# BNA32 – Aminotran_1_2 domain-containing protein in Candida albicans

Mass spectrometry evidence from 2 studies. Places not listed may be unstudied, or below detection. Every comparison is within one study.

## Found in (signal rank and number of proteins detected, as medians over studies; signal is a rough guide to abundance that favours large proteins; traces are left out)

• cultured cells	#2100 of 3800 (2 studies, 1500 to 2700)

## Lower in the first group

• Candida albicans SC5314 cells | Lee medium vs YNB minimal medium | 2.1× (n=4)
• Candida albicans SC5314 cells | Spider medium vs YNB minimal medium | 4.5× (n=4)
• Candida albicans cells | gid5 deletion vs wild type | 1.8× (n=3)